# TYS1 (Tyrosine--tRNA ligase, cytoplasmic) in Saccharomyces cerevisiae

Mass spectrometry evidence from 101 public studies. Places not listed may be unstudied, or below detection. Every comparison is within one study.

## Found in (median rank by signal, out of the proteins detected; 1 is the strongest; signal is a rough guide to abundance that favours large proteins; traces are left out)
* cultured cells	rank 300 of 2800 (93 studies, middle half 220 to 390)
* meiotic cells	rank 510 of 2600 (1 study)
* colonies	rank 610 of 2500 (1 study)

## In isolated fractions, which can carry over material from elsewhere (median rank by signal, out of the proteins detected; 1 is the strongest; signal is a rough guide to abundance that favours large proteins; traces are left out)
* cultured cells, soluble fraction	rank 240 of 2200 (4 studies, 180 to 320)
* cultured cells, polysome fraction F2 (disomes)	rank 180 of 920 (1 study)
* cultured cells, insoluble fraction	rank 340 of 3000 (2 studies, 330 to 350)
* cultured cells, cytosol	rank 320 of 2600 (1 study)
* cultured cells, polysome fraction F3	rank 180 of 840 (1 study)
* cultured cells, monosome fraction F1	rank 210 of 1000 (1 study)
* cultured cells, polysome fraction F4	rank 220 of 810 (1 study)
* cultured cells, chromatin	rank 720 of 4300 (2 studies, 620 to 830)
* cultured cells, nucleus	rank 840 of 3400 (2 studies, 800 to 870)
* cultured cells, mitochondria	rank 1200 of 4100 (1 study)

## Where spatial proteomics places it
* cytosol	yeast cells

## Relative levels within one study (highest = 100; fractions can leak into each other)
* fractions of cultured cells: whole 100, crude membranes 12, ER membranes, Rtn1 immunoisolation 4, carbonate-washed membranes 3
* fractions of cultured cells: cytosol 100, 3,000 g pellet 24, 1,000 g pellet 21, 12,000 g pellet 19, down to 78,000 g pellet 6

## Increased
* Hsf1 depletion with Msn2/Msn4 deletion vs wild type, at 37 °C for 60 min, in Saccharomyces cerevisiae cells: 1.5-fold (n=3)
* desiccated and rehydrated soluble fraction vs total lysate, in clarified lysate of Saccharomyces cerevisiae BY4742 cells from log-phase culture: 2.3-fold (n=3)

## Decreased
* tunicamycin (4 h) vs untreated, in wild-type Saccharomyces cerevisiae cells grown in SCD medium: 1.5-fold (n=4)
* NatA knockout vs wild type, both grown on glycerol, in BY4741 yeast cells: 1.8-fold (n=3)
* 37 °C for 60 min vs 25 °C, wild type, in Saccharomyces cerevisiae cells: 1.6-fold (n=3)

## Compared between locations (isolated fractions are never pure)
* Elo3-isolated ER membranes vs whole cell lysate, in Saccharomyces cerevisiae cells expressing Elo3 bait grown in SCD complete medium: 5-fold lower (n=3)
* Rtn1-isolated ER membranes vs whole cell lysate, in Saccharomyces cerevisiae cells expressing Rtn1 bait grown in SCD complete medium: 4.1-fold lower (n=3)

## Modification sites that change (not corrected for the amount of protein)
* T359 phosphorylation (P36421): starvation vs exponential growth, in Saccharomyces cerevisiae BY4741 cells: 2.5-fold lower (n=2)